Title: Cytosolic-fraction proteome of the brain in young male mice carrying human APOE3 knock-in [1-285 of 3136]

The soluble cytosolic fraction was prepared from brain hemispheres of 3-month-old male mice and profiled by label-free data-independent acquisition. These mice carry human APOE3 in place of mouse Apoe. APOE3 is the common allele with average Alzheimer's disease risk, against which APOE4 and APOE2 are usually compared. The mice were perfused with saline before tissue collection and were part of a heavy-water labelling study of protein turnover.

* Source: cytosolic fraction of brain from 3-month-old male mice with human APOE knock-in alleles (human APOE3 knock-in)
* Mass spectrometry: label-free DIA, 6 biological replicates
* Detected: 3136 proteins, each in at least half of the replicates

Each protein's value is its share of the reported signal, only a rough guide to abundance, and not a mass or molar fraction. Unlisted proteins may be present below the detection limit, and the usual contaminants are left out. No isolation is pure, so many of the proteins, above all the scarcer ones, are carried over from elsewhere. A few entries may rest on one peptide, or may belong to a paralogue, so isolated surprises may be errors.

rank,gene,protein,abundance (%),seen_in,usual_location
1,Tuba1c,Tubulin alpha-1C chain,3.9,6/6,cytoplasm and cytoskeleton
2,Tubb4a,Tubulin beta-4A chain,3.8,6/6,cytoplasm and cytoskeleton
3,Gapdh,Glyceraldehyde-3-phosphate dehydrogenase,3.1,6/6,cytoplasm and cytosol
4,Tubb3,Tubulin beta-3 chain,2.9,6/6,cytoplasm and cytoskeleton
5,Actb,"Actin, cytoplasmic 1",2.2,6/6,cytoplasm and cytoskeleton
6,Mdh1,"Malate dehydrogenase, cytoplasmic",1.8,6/6,cytoplasm and cytosol
7,Ckb,Creatine kinase B-type,1.7,6/6,cytoplasm and cytosol
8,Ywhaz,14-3-3 protein zeta/delta,1.2,6/6,cytoplasm and melanosome
9,Dpysl2,Dihydropyrimidinase-related protein 2,1.1,6/6,cytoplasm and cytosol
10,Aldoa,Fructose-bisphosphate aldolase A,1.1,6/6,cytoplasm and myofibril
11,Pkm,Pyruvate kinase PKM,1,6/6,cytoplasm and nucleus
12,Ywhae,14-3-3 protein epsilon,1,6/6,nucleus and cytoplasm
13,Ldhb,L-lactate dehydrogenase B chain,0.82,6/6,cytoplasm and mitochondrion
14,Tubb2a,Tubulin beta-2A chain,0.77,6/6,cytoplasm and cytoskeleton
15,Got1,"Aspartate aminotransferase, cytoplasmic",0.7,6/6,cytoplasm
16,Hspa8,Heat shock cognate 71 kDa protein,0.67,6/6,cytoplasm and melanosome
17,Pebp1,Phosphatidylethanolamine-binding protein 1,0.65,6/6,cytoplasm
18,Calm1,Calmodulin-1,0.61,6/6,cytoplasm and cytoskeleton
19,Eno1,Alpha-enolase,0.61,6/6,cytoplasm and cell membrane
20,Tubb5,Tubulin beta-5 chain,0.59,6/6,cytoplasm and cytoskeleton
21,Tuba4a,Tubulin alpha-4A chain,0.57,6/6,cytoplasm and cytoskeleton
22,Hsp90ab1,Heat shock protein HSP 90-beta,0.55,6/6,cytoplasm and melanosome
23,Pgk1,Phosphoglycerate kinase 1,0.5,6/6,cytoplasm and cytosol
24,Mdh2,"Malate dehydrogenase, mitochondrial",0.49,6/6,mitochondrion
25,Tpi1,Triosephosphate isomerase,0.48,6/6,cytoplasm
26,Nme1,Nucleoside diphosphate kinase A,0.48,6/6,cytoplasm and nucleus
27,Tuba3a,Tubulin alpha-3 chain,0.45,6/6,cytoplasm and cytoskeleton
28,Ppia,Peptidyl-prolyl cis-trans isomerase A,0.45,6/6,cytoplasm and secreted
29,Rab3a,Ras-related protein Rab-3A,0.44,6/6,cytoplasm and cytosol
30,Sod1,Superoxide dismutase [Cu-Zn],0.44,6/6,cytoplasm and nucleus
31,Tubb4b,Tubulin beta-4B chain,0.43,6/6,cytoplasm and cytoskeleton
32,Ywhag,14-3-3 protein gamma,0.43,6/6,cytoplasm and cytosol
33,Hsp90aa1,Heat shock protein HSP 90-alpha,0.43,6/6,nucleus and cytoplasm
34,Eno2,Gamma-enolase,0.43,6/6,cytoplasm and cell membrane
35,Arhgdia,Rho GDP-dissociation inhibitor 1,0.42,6/6,cytoplasm
36,Sncb,Beta-synuclein,0.4,6/6,cytoplasm
37,Aldoc,Fructose-bisphosphate aldolase C,0.4,6/6,
38,Acot7,Cytosolic acyl coenzyme A thioester hydrolase,0.39,6/6,cytoplasm and cytosol
39,Prdx6,Peroxiredoxin-6,0.36,6/6,cytoplasm and lysosome
40,Dnm1,Dynamin-1,0.36,6/6,cell membrane and membrane
41,Calb2,Calretinin,0.36,6/6,synapse and cell projection
42,Gdi1,Rab GDP dissociation inhibitor alpha,0.34,6/6,cytoplasm and Golgi
43,Cltc,Clathrin heavy chain 1,0.34,6/6,cytoplasmic vesicle membrane and membrane
44,Ppp3ca,Protein phosphatase 3 catalytic subunit alpha,0.33,6/6,cytoplasm and cell membrane
45,Pak1,Serine/threonine-protein kinase PAK 1,0.33,6/6,cytoplasm and cell junction
46,Prdx2,Peroxiredoxin-2,0.33,6/6,cytoplasm
47,Eef1a2,Elongation factor 1-alpha 2,0.31,6/6,endoplasmic reticulum
48,Glul,Glutamine synthetase,0.31,6/6,cytoplasm and cytosol
49,Eef1a1,Elongation factor 1-alpha 1,0.31,6/6,cytoplasm and nucleus
50,Ldha,L-lactate dehydrogenase A chain,0.31,6/6,cytoplasm
51,Pgam1,Phosphoglycerate mutase 1,0.3,6/6,
52,Dpysl3,Dihydropyrimidinase-related protein 3,0.29,6/6,cytoplasm and cell projection
53,Pfn2,Profilin-2,0.29,6/6,cytoplasm and cytoskeleton
54,Prdx5,"Peroxiredoxin-5, mitochondrial",0.29,6/6,mitochondrion and cytoplasm
55,Atp1a3,Sodium/potassium-transporting ATPase subunit alpha-3,0.27,6/6,cell membrane
56,Hspa1l,Heat shock 70 kDa protein 1-like,0.27,6/6,
57,Ubb,Polyubiquitin-B,0.27,3/6,cytoplasm and nucleus
58,Aco2,"Aconitate hydratase, mitochondrial",0.27,6/6,mitochondrion
59,Fkbp1a,Peptidyl-prolyl cis-trans isomerase FKBP1A,0.26,6/6,cytoplasm and cytosol
60,Actbl2,Beta-actin-like protein 2,0.25,6/6,cytoplasm and cytoskeleton
61,Uba1,Ubiquitin-like modifier-activating enzyme 1,0.25,6/6,cytoplasm and mitochondrion
62,Tubb6,Tubulin beta-6 chain,0.25,6/6,cytoplasm and cytoskeleton
63,Acta1,"Actin, alpha skeletal muscle",0.25,6/6,cytoplasm and cytoskeleton
64,Hint1,Adenosine 5'-monophosphoramidase HINT1,0.25,6/6,cytoplasm and nucleus
65,Syn1,Synapsin-1,0.23,6/6,synapse and Golgi
66,Ak1,Adenylate kinase isoenzyme 1,0.23,6/6,cytoplasm
67,Pafah1b2,Platelet-activating factor acetylhydrolase IB subunit alpha2,0.23,6/6,cytoplasm
68,Crmp1,Dihydropyrimidinase-related protein 1,0.23,6/6,cytoplasm and cytoskeleton
69,Prdx1,Peroxiredoxin-1,0.22,6/6,cytoplasm
70,Syn2,Synapsin-2,0.22,6/6,synapse
71,Got2,"Aspartate aminotransferase, mitochondrial",0.22,6/6,mitochondrion and cell membrane
72,Gpi,Glucose-6-phosphate isomerase,0.22,6/6,cytoplasm and secreted
73,Uchl1,Ubiquitin carboxyl-terminal hydrolase isozyme L1,0.21,6/6,cytoplasm and endoplasmic reticulum
74,Arf3,ADP-ribosylation factor 3,0.21,6/6,Golgi and cytoplasm
75,Cfl1,Cofilin-1,0.21,6/6,nucleus and cytoplasm
76,Stxbp1,Syntaxin-binding protein 1,0.2,6/6,cytoplasm and cytosol
77,Mbp,Myelin basic protein,0.19,6/6,myelin membrane and cytoplasm
78,Hspe1,"10 kDa heat shock protein, mitochondrial",0.19,6/6,mitochondrion
79,Gstm1,Glutathione S-transferase Mu 1,0.19,6/6,cytoplasm
80,Gstp1,Glutathione S-transferase P 1,0.18,6/6,cytoplasm and mitochondrion
81,Mapt,Microtubule-associated protein tau,0.18,6/6,cytoplasm and cytosol
82,Wdr1,WD repeat-containing protein 1,0.18,6/6,cytoplasm and cytoskeleton
83,Syp,Synaptophysin,0.18,6/6,cytoplasmic vesicle and secretory vesicle
84,Alb,Albumin,0.18,6/6,secreted
85,Atp6v1b2,"V-type proton ATPase subunit B, brain isoform",0.18,6/6,apical cell membrane and melanosome
86,Snca,Alpha-synuclein,0.18,6/6,cytoplasm and membrane
87,Cs,"Citrate synthase, mitochondrial",0.16,6/6,mitochondrion
88,Ppp3cb,Serine/threonine-protein phosphatase 2B catalytic subunit beta isoform,0.16,6/6,cytoplasm
89,Pygb,"Glycogen phosphorylase, brain form",0.16,6/6,
90,Ca2,Carbonic anhydrase 2,0.16,6/6,cytoplasm and cell membrane
91,Prkcd,Protein kinase C delta type,0.15,6/6,cytoplasm and perinuclear region
92,Otub1,Ubiquitin thioesterase OTUB1,0.15,6/6,cytoplasm
93,Pvalb,Parvalbumin alpha,0.15,6/6,
94,Atp6v1a,V-type proton ATPase catalytic subunit A,0.15,6/6,cytoplasm and cytosol
95,Ap2m1,AP-2 complex subunit mu,0.15,6/6,cell membrane and membrane
96,Sh3gl2,Endophilin-A1,0.15,6/6,cytoplasm and membrane
97,Pdxk,Pyridoxal kinase,0.15,6/6,cytoplasm and cytosol
98,Ywhah,14-3-3 protein eta,0.15,6/6,cytoplasm
99,Eif4a2,Eukaryotic initiation factor 4A-II,0.15,6/6,
100,Pygm,"Glycogen phosphorylase, muscle form",0.14,6/6,
101,Gda,Guanine deaminase,0.14,6/6,
102,Usp5,Ubiquitin carboxyl-terminal hydrolase 5,0.14,6/6,cytoplasm and stress granule
103,Calb1,Calbindin,0.14,6/6,
104,Fabp3,"Fatty acid-binding protein, heart",0.14,6/6,cytoplasm
105,Tkt,Transketolase,0.14,6/6,
106,Sh3d21,SH3 domain-containing protein 21,0.14,6/6,
107,Glud1,"Glutamate dehydrogenase 1, mitochondrial",0.14,6/6,mitochondrion and endoplasmic reticulum
108,Snap91,Clathrin coat assembly protein AP180,0.14,6/6,cell membrane and membrane
109,Sod2,"Superoxide dismutase [Mn], mitochondrial",0.14,6/6,mitochondrion
110,Ywhaq,14-3-3 protein theta,0.14,6/6,cytoplasm
111,Map1a,Microtubule-associated protein 1A,0.13,6/6,cytoplasm and cytoskeleton
112,Nsf,Vesicle-fusing ATPase,0.13,6/6,cytoplasm
113,Ube2n,Ubiquitin-conjugating enzyme E2 N,0.13,6/6,nucleus and cytoplasm
114,Map6,Microtubule-associated protein 6,0.13,6/6,cytoplasm and cytoskeleton
115,Ywhab,14-3-3 protein beta/alpha,0.13,6/6,cytoplasm and melanosome
116,Abat,"4-aminobutyrate aminotransferase, mitochondrial",0.13,6/6,mitochondrion
117,Syngr1,Synaptogyrin-1,0.13,6/6,cytoplasmic vesicle and secretory vesicle
118,Qdpr,Dihydropteridine reductase,0.13,6/6,
119,Pfn1,Profilin-1,0.13,6/6,cytoplasm and cytoskeleton
120,Fscn1,Fascin,0.12,6/6,cytoplasm and cytosol
121,Cplx1,Complexin-1,0.12,6/6,cytoplasm and cytosol
122,Amph,Amphiphysin,0.12,6/6,cytoplasmic vesicle and secretory vesicle
123,Rac2,Ras-related C3 botulinum toxin substrate 2,0.12,6/6,cytoplasm and membrane
124,Phyhipl,Phytanoyl-CoA hydroxylase-interacting protein-like,0.12,6/6,
125,Rac1,Ras-related C3 botulinum toxin substrate 1,0.12,6/6,cell membrane and melanosome
126,Impa1,Inositol monophosphatase 1,0.12,6/6,cytoplasm
127,Park7,Parkinson disease protein 7 homolog,0.12,6/6,cell membrane and cytoplasm
128,Glo1,Lactoylglutathione lyase,0.12,6/6,
129,Rida,2-iminobutanoate/2-iminopropanoate deaminase,0.12,6/6,cytoplasm and nucleus
130,Txn,Thioredoxin,0.12,6/6,nucleus and cytoplasm
131,Arpc4,Actin-related protein 2/3 complex subunit 4,0.12,6/6,cytoplasm and cytoskeleton
132,Stmn1,Stathmin,0.12,6/6,cytoplasm and cytoskeleton
133,Gpd1,"Glycerol-3-phosphate dehydrogenase [NAD(+)], cytoplasmic",0.12,6/6,cytoplasm
134,Cmpk1,UMP-CMP kinase,0.11,6/6,nucleus and cytoplasm
135,Vcp,Transitional endoplasmic reticulum ATPase,0.11,6/6,cytoplasm and cytosol
136,Gdi2,Rab GDP dissociation inhibitor beta,0.11,6/6,cytoplasm and membrane
137,Gnao1,Guanine nucleotide-binding protein G(o) subunit alpha,0.11,6/6,cell membrane and membrane
138,Idh3a,"Isocitrate dehydrogenase [NAD] subunit alpha, mitochondrial",0.11,6/6,mitochondrion
139,Bin1,Myc box-dependent-interacting protein 1,0.11,6/6,nucleus and cytoplasm
140,Pfkm,"ATP-dependent 6-phosphofructokinase, muscle type",0.11,6/6,cytoplasm and cell projection
141,Cycs,"Cytochrome c, somatic",0.11,6/6,mitochondrion
142,Tppp,Tubulin polymerization-promoting protein,0.11,6/6,Golgi and cytoplasm
143,Dbi,Acyl-CoA-binding protein,0.11,6/6,endoplasmic reticulum and Golgi
144,Ndrg2,Protein NDRG2,0.1,6/6,cytoplasm and perinuclear region
145,Tubb2b,Tubulin beta-2B chain,0.1,6/6,cytoplasm and cytoskeleton
146,Ube2v2,Ubiquitin-conjugating enzyme E2 variant 2,0.1,6/6,
147,Rtn3,Reticulon-3,0.1,6/6,endoplasmic reticulum and Golgi
148,Ppp2r1a,Serine/threonine-protein phosphatase 2A 65 kDa regulatory subunit A alpha isoform,0.1,6/6,cytoplasm and nucleus
149,Ncdn,Neurochondrin,0.097,6/6,cytoplasm and cytosol
150,Stip1,Stress-induced-phosphoprotein 1,0.095,6/6,cytoplasm and nucleus
151,Ap2b1,AP-2 complex subunit beta,0.095,6/6,cell membrane and membrane
152,Map2,Microtubule-associated protein 2,0.095,6/6,cytoplasm and cytoskeleton
153,Hsp90b1,Endoplasmin,0.094,6/6,endoplasmic reticulum and sarcoplasmic reticulum lumen
154,Crym,Ketimine reductase mu-crystallin,0.093,6/6,cytoplasm
155,Psat1,Phosphoserine aminotransferase,0.093,6/6,
156,Npepps,Puromycin-sensitive aminopeptidase,0.092,6/6,cytoplasm and cytosol
157,Hspa4l,Heat shock 70 kDa protein 4L,0.091,6/6,cytoplasm and nucleus
158,Rab6b,Ras-related protein Rab-6B,0.09,6/6,Golgi and endoplasmic reticulum
159,Rab14,Ras-related protein Rab-14,0.09,6/6,recycling endosome and early endosome membrane
160,Hspd1,"60 kDa heat shock protein, mitochondrial",0.09,6/6,mitochondrion
161,Syngr3,Synaptogyrin-3,0.089,6/6,cytoplasmic vesicle and secretory vesicle
162,Atp1a2,Sodium/potassium-transporting ATPase subunit alpha-2,0.089,6/6,membrane and cell membrane
163,Efhd2,EF-hand domain-containing protein D2,0.089,6/6,membrane raft
164,Atp1b1,Sodium/potassium-transporting ATPase subunit beta-1,0.089,6/6,cell membrane and apical cell membrane
165,Septin7,Septin-7,0.088,6/6,cytoplasm and chromosome
166,Camk2a,Calcium/calmodulin-dependent protein kinase type II subunit alpha,0.088,6/6,cytoplasm and synapse
167,Capza2,F-actin-capping protein subunit alpha-2,0.087,6/6,
168,Pcp4,Calmodulin regulator protein PCP4,0.087,6/6,
169,Cyrib,CYFIP-related Rac1 interactor B,0.087,6/6,membrane and mitochondrion
170,Lasp1,LIM and SH3 domain protein 1,0.086,6/6,cytoplasm and cell cortex
171,Eef2,Elongation factor 2,0.085,6/6,cytoplasm and nucleus
172,Fabp7,"Fatty acid-binding protein, brain",0.085,6/6,cytoplasm
173,Dnm1l,Dynamin-1-like protein,0.085,6/6,cytoplasm and cytosol
174,Hprt1,Hypoxanthine-guanine phosphoribosyltransferase,0.085,6/6,cytoplasm
175,Hspa4,Heat shock 70 kDa protein 4,0.084,6/6,cytoplasm
176,Atp6v1e1,V-type proton ATPase subunit E 1,0.084,6/6,apical cell membrane and cytoplasmic vesicle
177,Hspa12a,Heat shock 70 kDa protein 12A,0.084,6/6,cytoplasm and nucleus
178,Arpc1a,Actin-related protein 2/3 complex subunit 1A,0.083,6/6,cytoplasm and cytoskeleton
179,Pfkp,"ATP-dependent 6-phosphofructokinase, platelet type",0.082,6/6,cytoplasm
180,Pgp,Glycerol-3-phosphate phosphatase,0.082,6/6,
181,Pdxp,Chronophin,0.082,6/6,cytoplasm and cytosol
182,Vsnl1,Visinin-like protein 1,0.081,6/6,
183,Nudt3,Diphosphoinositol polyphosphate phosphohydrolase 1,0.08,6/6,cytoplasm and nucleus
184,Cntn1,Contactin-1,0.079,6/6,cell membrane
185,Rtn4,Reticulon-4,0.079,6/6,endoplasmic reticulum and cell membrane
186,Phgdh,D-3-phosphoglycerate dehydrogenase,0.079,6/6,
187,Fabp5,Fatty acid-binding protein 5,0.078,6/6,cytoplasm and nucleus
188,Fh,"Fumarate hydratase, mitochondrial",0.078,6/6,mitochondrion and cytoplasm
189,Actr2,Actin-related protein 2,0.078,6/6,cytoplasm and cytoskeleton
190,Tubal3,Tubulin alpha chain-like 3,0.078,6/6,cytoplasm and cytoskeleton
191,Ap2a1,AP-2 complex subunit alpha-1,0.077,6/6,cell membrane and membrane
192,Pura,Transcriptional activator protein Pur-alpha,0.077,6/6,nucleus
193,Calr,Calreticulin,0.077,6/6,endoplasmic reticulum and cytoplasm
194,Syt1,Synaptotagmin-1,0.077,6/6,cytoplasmic vesicle and secretory vesicle membrane
195,Gstm5,Glutathione S-transferase Mu 5,0.077,6/6,cytoplasm
196,Ppp1r7,Protein phosphatase 1 regulatory subunit 7,0.076,6/6,nucleus
197,Dstn,Destrin,0.076,6/6,
198,Asrgl1,Isoaspartyl peptidase/L-asparaginase,0.075,6/6,cytoplasm
199,Thy1,Thy-1 membrane glycoprotein,0.074,6/6,cell membrane
200,Anxa5,Annexin A5,0.074,6/6,
201,Idh1,Isocitrate dehydrogenase [NADP] cytoplasmic,0.073,6/6,cytoplasm and cytosol
202,Necap1,Adaptin ear-binding coat-associated protein 1,0.073,6/6,cytoplasmic vesicle and clathrin-coated vesicle membrane
203,Map1lc3a,Microtubule-associated protein 1 light chain 3 alpha,0.072,6/6,endomembrane system and cytoplasmic vesicle
204,Atp1a1,Sodium/potassium-transporting ATPase subunit alpha-1,0.072,6/6,cell membrane and basolateral cell membrane
205,Ddah1,"N(G),N(G)-dimethylarginine dimethylaminohydrolase 1",0.072,6/6,
206,Nefl,Neurofilament light polypeptide,0.072,6/6,cell projection and axon
207,Cbr1,Carbonyl reductase [NADPH] 1,0.071,6/6,cytoplasm
208,Rab11b,Ras-related protein Rab-11B,0.07,6/6,recycling endosome membrane and cytoplasmic vesicle
209,Hpca,Neuron-specific calcium-binding protein hippocalcin,0.069,6/6,cytoplasm and cytosol
210,Cnrip1,CB1 cannabinoid receptor-interacting protein 1,0.069,6/6,
211,Atp6v0d1,V-type proton ATPase subunit d 1,0.069,6/6,membrane and lysosome
212,Snap47,Synaptosomal-associated protein 47,0.069,6/6,endomembrane system and cytoplasm
213,Akr1a1,Aldo-keto reductase family 1 member A1,0.068,6/6,cytoplasm and cytosol
214,Tagln3,Transgelin-3,0.067,6/6,
215,Arrb1,Beta-arrestin-1,0.067,6/6,cytoplasm and nucleus
216,Ran,GTP-binding nuclear protein Ran,0.066,6/6,nucleus and cytoplasm
217,Pdha1,"Pyruvate dehydrogenase E1 component subunit alpha, somatic form, mitochondrial",0.066,6/6,mitochondrion
218,Ap2s1,AP-2 complex subunit sigma,0.065,6/6,cell membrane and membrane
219,Ppp2cb,Serine/threonine-protein phosphatase 2A catalytic subunit beta isoform,0.065,3/6,cytoplasm and nucleus
220,Eif5a,Eukaryotic translation initiation factor 5A-1,0.065,6/6,cytoplasm and nucleus
221,Dpysl5,Dihydropyrimidinase-related protein 5,0.064,6/6,cytoplasm
222,Hsd17b12,Very-long-chain 3-oxoacyl-CoA reductase,0.064,6/6,endoplasmic reticulum
223,Ap2a2,AP-2 complex subunit alpha-2,0.064,6/6,cell membrane and membrane
224,Cand1,Cullin-associated NEDD8-dissociated protein 1,0.064,6/6,cytoplasm and nucleus
225,Cnp,"2',3'-cyclic-nucleotide 3'-phosphodiesterase",0.064,6/6,membrane and melanosome
226,Ckmt1,"Creatine kinase U-type, mitochondrial",0.064,6/6,mitochondrion
227,Oxct1,"Succinyl-CoA:3-ketoacid coenzyme A transferase 1, mitochondrial",0.063,6/6,mitochondrion
228,Pdhb,"Pyruvate dehydrogenase E1 component subunit beta, mitochondrial",0.063,6/6,mitochondrion
229,Rap1gds1,Rap1 GTPase-GDP dissociation stimulator 1,0.063,6/6,cytoplasm and cytosol
230,Arpc2,Actin-related protein 2/3 complex subunit 2,0.063,6/6,cytoplasm and cytoskeleton
231,Psmb1,Proteasome subunit beta type-1,0.062,6/6,cytoplasm and nucleus
232,Actr3,Actin-related protein 3,0.062,6/6,cytoplasm and cytoskeleton
233,Dpysl4,Dihydropyrimidinase-related protein 4,0.062,6/6,cytoplasm
234,Cndp2,Cytosolic non-specific dipeptidase,0.062,6/6,cytoplasm
235,Aldh1l1,Cytosolic 10-formyltetrahydrofolate dehydrogenase,0.062,6/6,cytoplasm and cytosol
236,Ddt,D-dopachrome decarboxylase,0.062,6/6,cytoplasm
237,Eef1b,Elongation factor 1-beta,0.061,6/6,
238,Ppa1,Inorganic pyrophosphatase,0.061,6/6,cytoplasm
239,Psma7,Proteasome subunit alpha type-7,0.061,6/6,cytoplasm and nucleus
240,Atp6v0a1,V-type proton ATPase 116 kDa subunit a 1,0.061,6/6,cytoplasmic vesicle and clathrin-coated vesicle membrane
241,Adh5,Alcohol dehydrogenase class-3,0.061,6/6,cytoplasm
242,Acp1,Low molecular weight phosphotyrosine protein phosphatase,0.06,6/6,cytoplasm
243,Map2k1,Dual specificity mitogen-activated protein kinase kinase 1,0.06,6/6,cytoplasm and cytoskeleton
244,Akr1b1,Aldo-keto reductase family 1 member B1,0.059,6/6,cytoplasm
245,Psma6,Proteasome subunit alpha type-6,0.059,6/6,cytoplasm and nucleus
246,St13,Hsc70-interacting protein,0.059,6/6,cytoplasm
247,Rab1a,Ras-related protein Rab-1A,0.059,6/6,Golgi and endoplasmic reticulum
248,Eef1g,Elongation factor 1-gamma,0.058,6/6,
249,Dld,"Dihydrolipoyl dehydrogenase, mitochondrial",0.058,6/6,mitochondrion and nucleus
250,Gpd1l,Glycerol-3-phosphate dehydrogenase 1-like protein,0.058,6/6,cytoplasm
251,Ube2d2,Ubiquitin-conjugating enzyme E2 D2,0.058,6/6,
252,Blmh,Bleomycin hydrolase,0.057,6/6,cytoplasm and cytoplasmic granule
253,Ppp3r1,Calcineurin subunit B type 1,0.057,6/6,cytoplasm and cytosol
254,Nefm,Neurofilament medium polypeptide,0.057,6/6,cytoplasm and cytoskeleton
255,Cyria,CYFIP-related Rac1 interactor A,0.056,6/6,membrane
256,Cadps,Calcium-dependent secretion activator 1,0.056,6/6,synapse and cytoplasmic vesicle
257,Fkbp2,Peptidyl-prolyl cis-trans isomerase FKBP2,0.056,6/6,endoplasmic reticulum
258,Epb41l3,Band 4.1-like protein 3,0.056,6/6,cytoplasm and cytoskeleton
259,Arpc5l,Actin-related protein 2/3 complex subunit 5-like protein,0.056,6/6,cytoplasm and cytoskeleton
260,Ina,Alpha-internexin,0.056,6/6,
261,Gnb2,Guanine nucleotide-binding protein G(I)/G(S)/G(T) subunit beta-2,0.055,6/6,cytoplasm and perinuclear region
262,Epb41l1,Band 4.1-like protein 1,0.055,6/6,cytoplasm and cytoskeleton
263,Pafah1b1,Platelet-activating factor acetylhydrolase IB subunit beta,0.055,6/6,cytoplasm and cytoskeleton
264,Dync1h1,Cytoplasmic dynein 1 heavy chain 1,0.055,6/6,cytoplasm and cytoskeleton
265,Pdia3,Protein disulfide-isomerase A3,0.055,6/6,endoplasmic reticulum and melanosome
266,Ptprz1,Receptor-type tyrosine-protein phosphatase zeta,0.054,6/6,cell membrane and secreted
267,Ola1,Obg-like ATPase 1,0.054,6/6,cytoplasm and nucleus
268,Ctsd,Cathepsin D,0.053,6/6,lysosome and melanosome
269,Omp,Olfactory marker protein,0.053,6/6,cytoplasm
270,Bcan,Brevican core protein,0.052,6/6,secreted and extracellular space
271,Lxn,Latexin,0.052,6/6,cytoplasm
272,Synj1,Synaptojanin-1,0.052,6/6,cytoplasm and perinuclear region
273,Rtn1,Reticulon-1,0.051,6/6,endoplasmic reticulum and Golgi
274,Psma1,Proteasome subunit alpha type-1,0.051,6/6,cytoplasm and nucleus
275,Atp6v1c1,V-type proton ATPase subunit C 1,0.051,6/6,cytoplasmic vesicle and secretory vesicle
276,Psmb2,Proteasome subunit beta type-2,0.051,6/6,cytoplasm and nucleus
277,Dctn2,Dynactin subunit 2,0.051,6/6,cytoplasm and cytoskeleton
278,Acly,ATP-citrate synthase,0.051,6/6,cytoplasm and cytosol
279,Cotl1,Coactosin-like protein,0.051,6/6,cytoplasm and cytoskeleton
280,Rpl27a,Large ribosomal subunit protein uL15,0.051,6/6,cytoplasm
281,Scrn1,Secernin-1,0.051,6/6,cytoplasm
282,Pgm1,Phosphoglucomutase-1,0.051,6/6,cytoplasm
283,Atp6v1h,V-type proton ATPase subunit H,0.051,6/6,cytoplasmic vesicle and clathrin-coated vesicle membrane
284,Ppid,Peptidyl-prolyl cis-trans isomerase D,0.051,6/6,cytoplasm and nucleus
285,Sars1,"Serine--tRNA ligase, cytoplasmic",0.051,6/6,cytoplasm and nucleus

Tubulins, glycolytic enzymes (GAPDH, aldolase, pyruvate kinase, enolases), creatine kinase B and 14-3-3 proteins dominate, which is typical of soluble brain extract.